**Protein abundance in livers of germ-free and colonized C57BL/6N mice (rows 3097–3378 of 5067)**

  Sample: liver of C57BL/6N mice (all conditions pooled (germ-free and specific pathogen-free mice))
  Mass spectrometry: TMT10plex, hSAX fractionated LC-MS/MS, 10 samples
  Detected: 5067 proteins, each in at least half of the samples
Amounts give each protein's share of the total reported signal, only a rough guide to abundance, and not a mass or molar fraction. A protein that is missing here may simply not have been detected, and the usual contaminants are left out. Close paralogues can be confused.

symbol	name	share (ppm)
Ca14	Carbonic anhydrase 14	47
C8g	Complement component C8 gamma chain	47
Arl3	ADP-ribosylation factor-like protein 3	47
Commd2	COMM domain-containing protein 2	47
Afg1l	AFG1-like ATPase	47
Ado	2-aminoethanethiol dioxygenase	47
Inf2	Inverted formin-2	47
Srsf11	Serine and arginine-rich splicing factor 11	47
Zhx3	Zinc fingers and homeoboxes protein 3	47
Dctpp1	dCTP pyrophosphatase 1	47
Atp6v0a1	V-type proton ATPase 116 kDa subunit a 1	46
Naa16	N-alpha-acetyltransferase 16, NatA auxiliary subunit	46
Pygm	Glycogen phosphorylase, muscle form	46
Cyp3a44	Cytochrome P450, CYP3A	46
Cmtr1	Cap-specific mRNA (nucleoside-2'-O-)-methyltransferase 1	46
Gmfb	Glia maturation factor beta	46
Sts	Steryl-sulfatase	46
Trim12c	Protein Trim12c	46
Mrpl55	Large ribosomal subunit protein mL55	46
Pigs	GPI-anchor transamidase component PIGS	46
Thoc2	THO complex subunit 2	46
Fscn1	Fascin	46
Sympk	Symplekin	46
Tars2	Threonine--tRNA ligase, mitochondrial	46
Hspa2	Heat shock-related 70 kDa protein 2	46
Cops7a	COP9 signalosome complex subunit 7a	46
Eif2b2	Translation initiation factor eIF2B subunit beta	46
Mrpl46	Large ribosomal subunit protein mL46	46
Fam234a	Protein FAM234A	46
Ubl4a	Ubiquitin-like protein 4A	46
Magi3	Membrane-associated guanylate kinase, WW and PDZ domain-containing protein 3	46
Nup214	Nuclear pore complex protein Nup214	46
Ppfibp1	Liprin-beta-1	46
Skt	Sickle tail protein	46
Smarca4	SWI/SNF-related matrix-associated actin-dependent regulator of chromatin subfamily A member 4	46
Hexim1	Protein HEXIM1	46
Vti1b	Vesicle transport through interaction with t-SNAREs homolog 1B	46
Mrpl40	Large ribosomal subunit protein mL40	46
Fn3krp	Ketosamine-3-kinase	46
Emc10	ER membrane protein complex subunit 10	46
Nap1l1	Nucleosome assembly protein 1-like 1	46
Ifitm3	Interferon-induced transmembrane protein 3	46
Chmp5	Charged multivesicular body protein 5	46
Ndufb3	NADH dehydrogenase [ubiquinone] 1 beta subcomplex subunit 3	45
Rab21	Ras-related protein Rab-21	45
Memo1	Protein MEMO1	45
Tfip11	Tuftelin-interacting protein 11	45
Rbm12	RNA-binding protein 12	45
Gnai2	Guanine nucleotide-binding protein G(i) subunit alpha-2	45
Mrpl16	Large ribosomal subunit protein uL16m	45
Thoc1	THO complex subunit 1	45
Ccz1	Vacuolar fusion protein CCZ1 homolog	45
Xpo5	Exportin-5	45
Rarres2	Retinoic acid receptor responder protein 2	45
Sirt2	NAD-dependent protein deacetylase sirtuin-2	45
Irf2bp2	Interferon regulatory factor 2-binding protein 2	45
Sumo1	Small ubiquitin-related modifier 1	45
Cadm1	Cell adhesion molecule 1	45
Atg4b	Cysteine protease ATG4B	45
Tchh	Trichohyalin	45
Dusp23	Dual specificity protein phosphatase 23	45
Ei24	Etoposide-induced protein 2.4	45
Igfbp4	Insulin-like growth factor-binding protein 4	45
Tns3	Tensin-3	45
Ifit3	Interferon-induced protein with tetratricopeptide repeats 3	45
Gbp3	Guanylate-binding protein 3	45
Hnrnph3	MCG11326, isoform CRA_b	45
Mcur1	Mitochondrial calcium uniporter regulator 1	45
Gpc4	Glypican-4	45
Amdhd2	N-acetylglucosamine-6-phosphate deacetylase	45
Mndal	Myeloid cell nuclear differentiation antigen-like protein	44
Rabep2	Rab GTPase-binding effector protein 2	44
Cdh1	Cadherin-1	44
Stat6	Signal transducer and transcription activator 6	44
Rap2c/Rap2a/Rap2b	Ras-related protein Rap-2c	44
Septin8	Septin-8	44
Mrpl44	Large ribosomal subunit protein mL44	44
Lgals3	Galectin-3	44
Fgf1	Fibroblast growth factor 1	44
Hook2	Protein Hook homolog 2	44
Plscr1	Phospholipid scramblase 1	44
Wdr81	WD repeat-containing protein 81	44
Rnmt	mRNA cap guanine-N(7) methyltransferase	44
Dcakd	Dephospho-CoA kinase domain-containing protein	44
Trim56	E3 ubiquitin-protein ligase TRIM56	44
Sbf1	Myotubularin-related protein 5	44
Irf3	Interferon regulatory factor 3	44
Stk4	Serine/threonine-protein kinase 4	44
Cnn2	Calponin-2	44
Isy1	Pre-mRNA-splicing factor ISY1 homolog	44
Chmp7	Charged multivesicular body protein 7	44
Ubl5	Ubiquitin-like protein 5	44
Washc5	WASH complex subunit 5	44
Mpi	Mannose-6-phosphate isomerase	44
Hdgfl3	Hepatoma-derived growth factor-related protein 3	44
Golga7	Golgin subfamily A member 7	44
Znrd2	Protein ZNRD2	44
Ehd4	EH domain-containing protein 4	44
Brd4	Bromodomain-containing protein 4	44
Pgghg	Protein-glucosylgalactosylhydroxylysine glucosidase	43
Trip10	Cdc42-interacting protein 4	43
Hnf4a/Hnf4g	Hepatocyte nuclear factor 4-alpha	43
Trmu	Mitochondrial tRNA-specific 2-thiouridylase 1	43
Cfd	Complement factor D	43
Mrps7	Small ribosomal subunit protein uS7m	43
Emc7	Endoplasmic reticulum membrane protein complex subunit 7	43
Exosc10	Exosome complex component 10	43
Gimap8	GTPase IMAP family member 8	43
Ncstn	Nicastrin	43
Sf3b6	Splicing factor 3B subunit 6	43
Rbpms	RNA-binding protein with multiple splicing	43
Pald1	Paladin	43
Etfrf1	Electron transfer flavoprotein regulatory factor 1	43
Appl1	DCC-interacting protein 13-alpha	43
Arhgef7	Rho guanine nucleotide exchange factor 7	43
Pcna	Proliferating cell nuclear antigen	43
Pex11b	Peroxisomal membrane protein 11B	43
Mb	Myoglobin	43
Amy1	Alpha-amylase 1	43
Alg5	Dolichyl-phosphate beta-glucosyltransferase	43
Casp6	Caspase-6	43
Emc3	ER membrane protein complex subunit 3	43
Tapbp	Tapasin	43
Stx17	Syntaxin-17	43
Ndufb7	NADH dehydrogenase [ubiquinone] 1 beta subcomplex subunit 7	43
Dido1	Death-inducer obliterator 1	43
Mrps31	Small ribosomal subunit protein mS31	43
Ublcp1	Ubiquitin-like domain-containing CTD phosphatase 1	43
Gnl1	Guanine nucleotide-binding protein-like 1	43
Ssrp1	FACT complex subunit SSRP1	43
Ppfia1	Ppfia1 protein	42
Fads6	Fatty acid desaturase 6	42
Smg6	Telomerase-binding protein EST1A	42
Sars2	Serine--tRNA ligase, mitochondrial	42
Hars2	Histidine--tRNA ligase, mitochondrial	42
Dap	Death-associated protein 1	42
Capg	Macrophage-capping protein	42
Larp1b	Larp2 protein	42
Emd	Emerin	42
Rab3ip	Rab-3A-interacting protein	42
Dnajb2	DnaJ homolog subfamily B member 2	42
Plod1	Procollagen-lysine,2-oxoglutarate 5-dioxygenase 1	42
Cnot2	CCR4-NOT transcription complex subunit 2	42
Nucb2	Nucleobindin-2	42
Necap1	Adaptin ear-binding coat-associated protein 1	42
Vps52	Vacuolar protein sorting-associated protein 52 homolog	42
Arhgap42	Rho GTPase-activating protein 42	42
Vps28	Vacuolar protein sorting-associated protein 28 homolog	42
Arl8a	ADP-ribosylation factor-like protein 8A	42
Bdh2	Dehydrogenase/reductase SDR family member 6	42
Uba52	Ubiquitin-ribosomal protein eL40 fusion protein	42
Lin7c	Protein lin-7 homolog C	42
Mtnd5	NADH-ubiquinone oxidoreductase chain 5	42
Ttc4	Tetratricopeptide repeat protein 4	42
Dapk1	Death-associated protein kinase 1	42
Fgl1	Fibrinogen-like protein 1	42
Lama5	Laminin subunit alpha-5	42
Zbp1	Z-DNA-binding protein 1	42
Ralb	Ras-related protein Ral-B	42
Abhd3	Phospholipase ABHD3	42
Lyar	Cell growth-regulating nucleolar protein	42
Bnip3	BCL2/adenovirus E1B 19 kDa protein-interacting protein 3	42
Ebna1bp2	Probable rRNA-processing protein EBP2	42
Luc7l	Putative RNA-binding protein Luc7-like 1	42
Smyd5	Protein-lysine N-trimethyltransferase SMYD5	42
Sdc4	Syndecan-4	41
Cutc	Copper homeostasis protein cutC homolog	41
Ube2h	Ubiquitin-conjugating enzyme E2 H	41
Hras	GTPase HRas	41
Erbin	Erbin	41
Tsc1	Hamartin	41
Bag2	BAG family molecular chaperone regulator 2	41
Rps29	Small ribosomal subunit protein uS14	41
Kdm1a	Lysine-specific histone demethylase 1A	41
Aven	Cell death regulator Aven	41
Ttc7a	Tetratricopeptide repeat protein 7A	41
Mrps18a	Large ribosomal subunit protein mL66	41
Cebpa	CCAAT/enhancer-binding protein alpha	41
Hsd3b7	3 beta-hydroxysteroid dehydrogenase type 7	41
Slc67a1	Solute carrier family 22 member 18	41
Ldhb	L-lactate dehydrogenase B chain	41
Arrb2	Beta-arrestin-2	41
Lims2	LIM and senescent cell antigen-like-containing domain protein 2	41
Pbdc1	Protein PBDC1	41
Slc44a2	Choline transporter-like protein 2	41
Rbbp7	Histone-binding protein RBBP7	41
Clns1a	Methylosome subunit pICln	41
Psmg1	Proteasome assembly chaperone 1	41
Tor1a	Torsin-1A	41
Mrpl28	Large ribosomal subunit protein bL28m	41
Lars2	Probable leucine--tRNA ligase, mitochondrial	41
Rtn4ip1	NAD(P)H oxidoreductase RTN4IP1, mitochondrial	41
Osbpl8	Oxysterol-binding protein-related protein 8	41
Kank1	KN motif and ankyrin repeat domains 1	41
Rps6kb1	Ribosomal protein S6 kinase beta-1	41
Actr10	Actin-related protein 10	41
Chkb	Choline/ethanolamine kinase	41
Mad1l1	Mitotic spindle assembly checkpoint protein MAD1	41
Skic8	Superkiller complex protein 8	41
Serhl	Serine hydrolase-like protein	41
Bag5	BAG family molecular chaperone regulator 5	41
Lsm12	Protein LSM12	41
Ipo4	Importin-4	41
Gtf2f2	General transcription factor IIF subunit 2	40
Bloc1s5	Biogenesis of lysosome-related organelles complex 1 subunit 5	40
Cox17	Cytochrome c oxidase copper chaperone	40
Kiaa1671	Uncharacterized protein KIAA1671	40
Cdkn1b	Cyclin-dependent kinase inhibitor 1B	40
Get3	ATPase GET3	40
Gatm	Glycine amidinotransferase, mitochondrial	40
Ciao3	Cytosolic iron-sulfur assembly component 3	40
Steep1	STING ER exit protein	40
Hint3	Adenosine 5'-monophosphoramidase HINT3	40
Inpp5a	Inositol polyphosphate-5-phosphatase A	40
Gtpbp1	GTP-binding protein 1	40
Yy1/Yy2	Transcriptional repressor protein YY1	40
Dr1	Protein Dr1	40
Fkbp9	Peptidyl-prolyl cis-trans isomerase FKBP9	40
Creb1	Cyclic AMP-responsive element-binding protein 1	40
Pus10	tRNA pseudouridine synthase Pus10	40
Mipep	Mitochondrial intermediate peptidase	40
F13a1	Coagulation factor XIII A chain	40
Plbd1	Phospholipase B-like 1	40
Brox	BRO1 domain-containing protein BROX	40
Arih2	E3 ubiquitin-protein ligase ARIH2	40
Bles03	UPF0696 protein C11orf68 homolog	40
Prkacb	cAMP-dependent protein kinase catalytic subunit beta	40
Nop2	28S rRNA (cytosine-C(5))-methyltransferase	39
Cog4	Conserved oligomeric Golgi complex subunit 4	39
Tacc1	Transforming acidic coiled-coil-containing protein 1	39
Ppp4r1	Serine/threonine-protein phosphatase 4 regulatory subunit 1	39
Ap3s1	AP-3 complex subunit sigma-1	39
Ccdc88a	Girdin	39
Ndrg3	Protein NDRG3	39
Isoc2b	Isochorismatase domain-containing protein 2B	39
Hmga1	High mobility group protein HMG-I/HMG-Y	39
Cars2	Probable cysteine--tRNA ligase, mitochondrial	39
Cdc37l1	Hsp90 co-chaperone Cdc37-like 1	39
Spryd7	SPRY domain-containing protein 7	39
Ugt2b38	glucuronosyltransferase	39
Oxa1l	Mitochondrial inner membrane protein OXA1L	39
Sik3	Serine/threonine-protein kinase SIK3	39
C8b	Complement component C8 beta chain	39
Aqp1	Aquaporin-1	39
Serpina3m	Serine protease inhibitor A3M	39
Pgam2	Phosphoglycerate mutase 2	39
Arl5a	ADP-ribosylation factor-like protein 5A	39
Tgtp1/Tgtp2	T-cell-specific guanine nucleotide triphosphate-binding protein 1	39
Vamp7	Vesicle-associated membrane protein 7	39
Wdr26	WD repeat-containing protein 26	39
Psmf1	Proteasome inhibitor PI31 subunit	39
Brcc3	Lys-63-specific deubiquitinase BRCC36	39
Cyp2a4	Cytochrome P450 2A4	39
Atp5if1	ATPase inhibitor, mitochondrial	39
Stk3	Serine/threonine-protein kinase 3	39
Nup37	Nucleoporin Nup37	39
Serf2	Small EDRK-rich factor 2	39
Dhrs3	Short-chain dehydrogenase/reductase 3	39
Pafah1b2	Platelet-activating factor acetylhydrolase IB subunit alpha2	38
Stambp	STAM-binding protein	38
Klc2	Kinesin light chain 2	38
Slc30a7	Zinc transporter 7	38
Mrpl22	Large ribosomal subunit protein uL22m	38
Gpx3	Glutathione peroxidase 3	38
Lrrc57	Leucine-rich repeat-containing protein 57	38
Tmcc1	Transmembrane and coiled-coil domains protein 1	38
Stag1	Cohesin subunit SA-1	38
Dpp7	Dipeptidyl peptidase 2	38
Eif2b5	Translation initiation factor eIF2B subunit epsilon	38
Mlkl	Mixed lineage kinase domain-like protein	38
Rexo2	Oligoribonuclease, mitochondrial	38
Pum1	Pumilio homolog 1	38
Tollip	Toll-interacting protein	38
Ngef	Ephexin-1	38
Trip4	Activating signal cointegrator 1	38
D8Ertd738e	Leydig cell tumor 10 kDa protein homolog	38
Me2	NAD-dependent malic enzyme, mitochondrial	38
Sod3	Extracellular superoxide dismutase [Cu-Zn]	38
Eln	Elastin	38
Rbm28	RNA-binding protein 28	38
Serpina1e	Alpha-1-antitrypsin 1-5	38
Nisch	Nischarin	38